RPL1A Large ribosomal subunit protein uL1A, Saccharomyces cerevisiae [P0CX43]

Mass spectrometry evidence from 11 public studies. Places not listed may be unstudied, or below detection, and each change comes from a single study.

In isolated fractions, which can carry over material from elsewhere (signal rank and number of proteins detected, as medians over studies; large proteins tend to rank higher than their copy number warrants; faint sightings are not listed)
• cultured cells, ribosomes — rank 19 of 1900 (1 study)
• cultured cells, carbonate-washed membranes — rank 44 of 2900 (1 study)
• cultured cells, crude membranes — rank 53 of 3500 (1 study)
• cultured cells, chromatin — rank 180 of 4300 (2 studies, 28 to 330)
• cultured cells, nucleus — rank 250 of 3400 (1 study)
• cultured cells, vacuoles — rank 300 of 1200 (3 studies, 240 to 330)

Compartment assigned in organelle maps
• ribosome — yeast cells

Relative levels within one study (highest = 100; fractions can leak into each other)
• fractions of cultured cells: carbonate-washed membranes 100, crude membranes 94, whole 44, ER membranes, Rtn1 immunoisolation 26

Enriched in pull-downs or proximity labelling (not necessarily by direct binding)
• Prp43-TAP pull-down vs untagged control pull-down, in TAP pull-downs from Saccharomyces cerevisiae BY4741 cells grown in YPD: 5.4× (n=4)

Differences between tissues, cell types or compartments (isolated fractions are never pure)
• Elo3-isolated ER membranes vs whole cell lysate, in Saccharomyces cerevisiae cells expressing Elo3 bait grown in SCD complete medium: 3.6× lower (n=3)
• Rtn1-isolated ER membranes vs whole cell lysate, in Saccharomyces cerevisiae cells expressing Rtn1 bait grown in SCD complete medium: 3.2× lower (n=3)